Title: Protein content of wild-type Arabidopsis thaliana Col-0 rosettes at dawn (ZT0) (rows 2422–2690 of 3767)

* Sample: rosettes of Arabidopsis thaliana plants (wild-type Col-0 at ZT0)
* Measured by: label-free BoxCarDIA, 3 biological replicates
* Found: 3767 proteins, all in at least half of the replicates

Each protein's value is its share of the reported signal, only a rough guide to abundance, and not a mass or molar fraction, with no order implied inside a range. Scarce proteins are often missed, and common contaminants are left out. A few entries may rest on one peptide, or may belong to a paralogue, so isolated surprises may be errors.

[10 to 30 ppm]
4CLL9 (4-coumarate--CoA ligase-like 9); ABC1K1 (Protein ACTIVITY OF BC1 COMPLEX KINASE 1, chloroplastic); ABC1K3 (Protein ACTIVITY OF BC1 COMPLEX KINASE 3, chloroplastic); ABCF4 (ABC transporter F family member 4); ABCG11 (ABC transporter G family member 11); ACA2 (Calcium-transporting ATPase 2, plasma membrane-type); ACH2 (Acyl-CoA hydrolase 2); AGO4 (Protein argonaute 4); AKR2B (Ankyrin repeat domain-containing protein 2B); AL4 (PHD finger protein ALFIN-LIKE 4); ALAAT2 (Alanine aminotransferase 2, mitochondrial); ALB3 (Inner membrane protein ALBINO3, chloroplastic); ALY3 (THO complex subunit 4C).
ARA1 (L-arabinokinase); At1g04040 (HAD superfamily%2C subfamily IIIB acid phosphatase); At1g09150 (pseudouridine synthase and archaeosine transglycosylase (PUA) domain-containing protein); AT1G09490 (NAD(P)-binding Rossmann-fold superfamily protein); AT1G18270 (ketose-bisphosphate aldolase class-II family protein); At1g20050 (Probable 3-beta-hydroxysteroid-Delta(8),Delta(7)-isomerase); At1g21670 (DPP6 amino-terminal domain protein); At1g23180 (ARM repeat superfamily protein); At1g24610 (Rubisco methyltransferase family protein); At1g26850 (Probable methyltransferase PMT2); At1g27090 (glycine-rich protein); At1g28350 (Tyrosine--tRNA ligase 2, cytoplasmic); AT1G48460 (tRNA-processing ribonuclease BN).
AT1G48620.1 (high mobility group A5); At1g50450 (Saccharopine dehydrogenase); At1g51560 (Pyridoxamine 5'-phosphate oxidase family protein); At1g52360 (Coatomer subunit beta'-2); At1g60990 (Putative transferase At1g60990, chloroplastic); AT1G62850 (Class I peptide chain release factor); AT1G63660 (GMP synthase (glutamine-hydrolyzing)%2C putative / glutamine amidotransferase); At1g73180 (Eukaryotic translation initiation factor eIF2A family protein); AT1G76020 (Thioredoxin superfamily protein); AT1G80030 (Molecular chaperone Hsp40/DnaJ family protein); AT2G07360 (SH3 domain-containing protein); AT2G21270 (ubiquitin fusion degradation 1); At2g21480 (Probable receptor-like protein kinase At2g21480).
At2g26730 (Probable inactive receptor kinase At2g26730); AT2G32090.1 (Lactoylglutathione lyase / glyoxalase I family protein); At2g37240 (Thioredoxin-like protein AAED1, chloroplastic); At2g38770 (P-loop containing nucleoside triphosphate hydrolases superfamily protein); At2g43235 (phosphoribosylformylglycinamidine synthase); At2g47060 (Probable receptor-like protein kinase At2g47060); At3g07320 (O-Glycosyl hydrolases family 17 protein); AT3G07460 (transmembrane protein%2C putative (Protein of unknown function%2C DUF538)); At3g09050 (8-amino-7-oxononanoate synthase); AT3G12080 (GTP-binding family protein); AT3G12480.1 (nuclear factor Y%2C subunit C11); At3g15110 (transmembrane protein); At3g17930 (transmembrane protein).
At3g21360 (Clavaminate synthase-like protein At3g21360); At3g22850 (aluminum induced protein with YGL and LRDR motifs); AT3G23570.1 (alpha/beta-Hydrolases superfamily protein); At3g24190 (Protein kinase superfamily protein); At3g26720 (Alpha-mannosidase At3g26720); AT3G29240 (PPR containing protein (DUF179)); AT3G46450 (SEC14 cytosolic factor family protein / phosphoglyceride transfer family protein); At3g52155 (Uncharacterized protein At3g52155, chloroplastic); At3g53180 (nodulin/glutamine synthase-like protein); AT3G56010.1 (transmembrane protein); At3g56060 (Glucose-methanol-choline (GMC) oxidoreductase family protein); At3g56460 (GroES-like zinc-binding alcohol dehydrogenase family protein); At3g58180 (Deoxyhypusine hydroxylase).
AT3G61540.1 (alpha/beta-Hydrolases superfamily protein); AT3G62110 (Pectin lyase-like superfamily protein); At4g01130 (GDSL esterase/lipase At4g01130); AT4G09620 (Mitochondrial transcription termination factor family protein); At4g11175 (Translation initiation factor IF-1, chloroplastic); AT4G12290.1 (Copper amine oxidase family protein); At4g13220 (transmembrane protein); AT4G13350 (NSP (nuclear shuttle protein)-interacting GTPase); At4g13360 (3-hydroxyisobutyryl-CoA hydrolase-like protein 3, mitochondrial); AT4G16060.1 (hypothetical protein); At4g16180 (transmembrane protein); AT4G16380 (Heavy metal transport/detoxification superfamily protein); AT4G17720.1 (RNA-binding (RRM/RBD/RNP motifs) family protein).
At4g20830 (Berberine bridge enzyme-like 19); At4g24930 (Thylakoid lumenal 17.9 kDa protein, chloroplastic); At4g27450 (aluminum induced protein with YGL and LRDR motifs); At4g29120 (Probable 3-hydroxyisobutyrate dehydrogenase-like 1, mitochondrial); At4g29590 (S-adenosyl-L-methionine-dependent methyltransferases superfamily protein); At4g29700 (Alkaline-phosphatase-like family protein); AT4G30720.1 (FAD/NAD(P)-binding oxidoreductase family protein); At4g33480 (BTB/POZ domain protein TNFAIP protein); At4g35850 (Pentatricopeptide repeat-containing protein At4g35850, mitochondrial); AT5G03880.1 (Thioredoxin family protein); At5g05200 (Uncharacterized aarF domain-containing protein kinase At5g05200, chloroplastic); At5g06660 (transmembrane/coiled-coil protein (Protein of unknown function DUF106%2C transmembrane)); At5g08160 (serine/threonine protein kinase 3).
AT5G08580.1 (Calcium-binding EF hand family protein); AT5G11330 (FAD/NAD(P)-binding oxidoreductase family protein); At5g11900 (Translation initiation factor SUI1 family protein); At5g12980 (Cell differentiation%2C Rcd1-like protein); AT5G15320 (ATP synthase E chain); AT5G15640 (Mitochondrial substrate carrier family protein); At5g16590 (Probable inactive receptor kinase At5g16590); At5g18400 (Anamorsin homolog); AT5G23890 (GPI-anchored adhesin-like protein); AT5G35430.1 (Tetratricopeptide repeat (TPR)-like superfamily protein); AT5G38530.1 (tryptophan synthase beta type 2); At5g38830 (Cysteine--tRNA ligase 2, cytoplasmic); At5g39590 (TLD-domain containing nucleolar protein).
At5g45950 (GDSL esterase/lipase At5g45950); AT5G49215 (Pectin lyase-like superfamily protein); At5g49555 (FAD/NAD(P)-binding oxidoreductase family protein); At5g53140 (Probable protein phosphatase 2C 76); At5g57330 (Galactose mutarotase-like superfamily protein); AT5G57700 (BNR/Asp-box repeat family protein); AT5G61510 (GroES-like zinc-binding alcohol dehydrogenase family protein); At5g61970 (signal recognition particle-related / SRP-like protein); AT5G63620.1 (GroES-like zinc-binding alcohol dehydrogenase family protein); ATJ2 (Chaperone protein dnaJ 2); ATTI3 (Defensin-like protein 194); AVPL2/AVPL1 (Pyrophosphate-energized membrane proton pump 3); BETAA-AD (Beta-adaptin-like protein A).
BIG2 (Brefeldin A-inhibited guanine nucleotide-exchange protein 2); BPG2 (GTP-binding protein BRASSINAZOLE INSENSITIVE PALE GREEN 2, chloroplastic); BSK1 (Serine/threonine-protein kinase BSK1); BSL1 (Serine/threonine-protein phosphatase BSL1); BXL6 (Probable beta-D-xylosidase 6); CATHB3 (Cathepsin B-like protease 3); CCaP2 (Cytosolic calcium-binding protein 2); CCB2 (Protein COFACTOR ASSEMBLY OF COMPLEX C SUBUNIT B CCB2, chloroplastic); CESA3 (Cellulose synthase A catalytic subunit 3 [UDP-forming]); CHI (Endochitinase CHI); CIP1 (COP1-interactive protein 1); CKA4 (Casein kinase II subunit alpha-4, chloroplastic); CLMP1 (Protein CLMP1).
CPK21 (Calcium-dependent protein kinase 21); CPN60B4 (Chaperonin 60 subunit beta 4, chloroplastic); CRR41 (Protein CHLORORESPIRATORY REDUCTION 41, chloroplastic); CRRSP55 (Cysteine-rich repeat secretory protein 55); CRT3 (Calreticulin-3); CSN1 (COP9 signalosome complex subunit 1); CSN3 (COP9 signalosome complex subunit 3); CSN4 (COP9 signalosome complex subunit 4); CSP1 (Cold shock protein 1); CTPA2 (Carboxyl-terminal-processing peptidase 2, chloroplastic); CUT1/KCS9/KCS17 (3-ketoacyl-CoA synthase 6); CYP19-3 (Peptidyl-prolyl cis-trans isomerase CYP19-3); CYP22 (Peptidyl-prolyl cis-trans isomerase CYP22).
CYP84A1 (Cytochrome P450 84A1); CYP89A2 (Cytochrome P450 89A2); CYTC-2 (Cytochrome c-2); DCP5 (Protein decapping 5); DEK3 (DEK domain-containing chromatin-associated protein 3); DJ1A (Protein DJ-1 homolog A); DTX46 (Protein DETOXIFICATION 46, chloroplastic); DUT (Deoxyuridine 5'-triphosphate nucleotidohydrolase); ECT2 (YTH domain-containing protein ECT2); EGC2 (EG45-like domain containing protein 2); EIF4B2 (Eukaryotic translation initiation factor 4B2); ERDJ3B (DnaJ protein ERDJ3B); ETFA (Electron transfer flavoprotein subunit alpha, mitochondrial).
EXPA1 (Expansin-A1); FAX3 (Protein FATTY ACID EXPORT 3, chloroplastic); FLS1 (Flavonol synthase/flavanone 3-hydroxylase); FOLB2 (Dihydroneopterin aldolase 2); FPGS1 (Folylpolyglutamate synthase); FUC95A (Alpha-L-fucosidase 2); GGPPS1 (Heterodimeric geranylgeranyl pyrophosphate synthase large subunit 1, chloroplastic); GLX2-2 (Hydroxyacylglutathione hydrolase cytoplasmic); GNAT8 (GCN5-related N-acetyltransferase 8); GPP1 ((DL)-glycerol-3-phosphatase 1, mitochondrial); GRXS14 (Monothiol glutaredoxin-S14, chloroplastic); HEXO1 (Beta-hexosaminidase 1); HMGCL (Hydroxymethylglutaryl-CoA lyase, mitochondrial).
HOP1 (Hsp70-Hsp90 organizing protein 1); HST (Shikimate O-hydroxycinnamoyltransferase); INVE (Alkaline/neutral invertase E, chloroplastic); JAL22 (Jacalin-related lectin 22); JAL23 (Jacalin-related lectin 23); JAL5 (Jacalin-related lectin 5); LACS8 (Long chain acyl-CoA synthetase 8); LGALDH (L-galactose dehydrogenase); LIL3.2 (Light-harvesting complex-like protein 3 isotype 2, chloroplastic); LRX5 (Leucine-rich repeat extensin-like protein 5); LSF1 (Phosphoglucan phosphatase LSF1, chloroplastic); MCCA (Methylcrotonoyl-CoA carboxylase subunit alpha, mitochondrial); MCTP6 (Multiple C2 domain and transmembrane region protein 6).
MES10 (Methylesterase 10); MORF8 (Multiple organellar RNA editing factor 8, chloroplastic/mitochondrial); MORF9 (Multiple organellar RNA editing factor 9, chloroplastic); MRS2-11 (Magnesium transporter MRS2-11, chloroplastic); MUR1 (GDP-mannose 4,6 dehydratase 2); NAD-ME1 (NAD-dependent malic enzyme 1, mitochondrial); NAS4 (Probable nicotianamine synthase 4); ndhI (NAD(P)H-quinone oxidoreductase subunit I, chloroplastic); NIA1 (Nitrate reductase [NADH] 1); NIFS1 (Cysteine desulfurase, mitochondrial); NIT3 (Nitrilase 3); NMT3 (Phosphoethanolamine N-methyltransferase 3); NPF8.3 (Protein NRT1/ PTR FAMILY 8.3).
NRAMP6 (Metal transporter Nramp6); NUDT6 (Nudix hydrolase 6); NUDT7 (Nudix hydrolase 7); OVA1 (Methionine--tRNA ligase, chloroplastic/mitochondrial); OVA7 (Serine--tRNA ligase, chloroplastic/mitochondrial); P4H4 (Probable prolyl 4-hydroxylase 4); PANK2 (Pantothenate kinase 2); PAT (Bifunctional aspartate aminotransferase and glutamate/aspartate-prephenate aminotransferase); PDLP3 (Plasmodesmata-located protein 3); PDX2 (Probable pyridoxal 5'-phosphate synthase subunit PDX2); PFD3 (Prefoldin subunit 3); PLDDELTA (Phospholipase D delta); PME18 (Pectinesterase/pectinesterase inhibitor 18).
PP2A3 (Serine/threonine-protein phosphatase PP2A-3 catalytic subunit); PP2AB2 (Serine/threonine protein phosphatase 2A 55 kDa regulatory subunit B beta isoform); PRA1D (PRA1 family protein D); PRFB1 (Peptide chain release factor PrfB1, chloroplastic); psbF (Cytochrome b559 subunit beta); PSP (Phosphoserine phosphatase, chloroplastic); PTAC12 (Protein PLASTID TRANSCRIPTIONALLY ACTIVE 12, chloroplastic); PUR5 (Phosphoribosylformylglycinamidine cyclo-ligase, chloroplastic); PXG3 (Probable peroxygenase 3); PYR1 (Abscisic acid receptor PYR1); QQT2 (GPN-loop GTPase QQT2); QS (Quinolinate synthase, chloroplastic); RABF1 (Ras-related protein RABF1).
RAD23C (Ubiquitin receptor RAD23c); RBP45C (Polyadenylate-binding protein RBP45C); RBSK (Ribokinase); RECA (DNA repair protein recA homolog 1, chloroplastic); REM19 (B3 domain-containing protein REM19); RHON1 (Rho-N domain-containing protein 1, chloroplastic); RLP23/RLP25/RLP26/… (Receptor like protein 23); RLP51 (Receptor-like protein 51); RPA2B (Replication protein A 32 kDa subunit B); RPI2 (Probable ribose-5-phosphate isomerase 2); RPL10C (Large ribosomal subunit protein uL16x); rpoC1 (DNA-directed RNA polymerase subunit beta'); SAD2 (Importin beta-like SAD2).
SCPL26 (Serine carboxypeptidase-like 26); SEC23E (Protein transport protein SEC23 E); SEC23F (Protein transport protein SEC23 F); SEC24B (Protein transport protein SEC24 B); SEH1 (Protein SEH1); SLY1 (SEC1 family transport protein SLY1); SMD1B (Small nuclear ribonucleoprotein SmD1b); SOBIR1 (Leucine-rich repeat receptor-like serine/threonine/tyrosine-protein kinase SOBIR1); SOT17 (Cytosolic sulfotransferase 17); SQD1 (UDP-sulfoquinovose synthase, chloroplastic); SRC2 (Protein SRC2 homolog); SRP-54C (Signal recognition particle subunit SRP54 3); SSL3 (Protein STRICTOSIDINE SYNTHASE-LIKE 3).
STR4A (Rhodanese-like domain-containing protein 4A, chloroplastic); SUC1 (Sucrose transport protein SUC1); TAAC (Thylakoid ADP,ATP carrier protein, chloroplastic); TAF15B (Transcription initiation factor TFIID subunit 15b); TH1 (Thiamine biosynthetic bifunctional enzyme TH1, chloroplastic); TIF3C1 (Eukaryotic translation initiation factor 3 subunit C); TIM44-2 (Mitochondrial import inner membrane translocase subunit TIM44-2); TIP41L (TIP41-like protein); TK1B (Thymidine kinase b); TMN1 (Transmembrane 9 superfamily member 1); TMN11 (Transmembrane 9 superfamily member 11); TOL9 (TOM1-like protein 9); TOM2AH1 (Tetraspanin-20).
UGT74C1 (UDP-glycosyltransferase 74C1); UGT74F2 (UDP-glycosyltransferase 74F2); VHA-F (V-type proton ATPase subunit F); VHA-G1 (V-type proton ATPase subunit G1); VPS32.2 (Vacuolar protein sorting-associated protein 32 homolog 2); VPS51 (Vacuolar protein sorting-associated protein 51 homolog); VTE1 (Tocopherol cyclase, chloroplastic); WIH2 (Cysteine-rich and transmembrane domain-containing protein WIH2); WLIM2B (LIM domain-containing protein WLIM2b).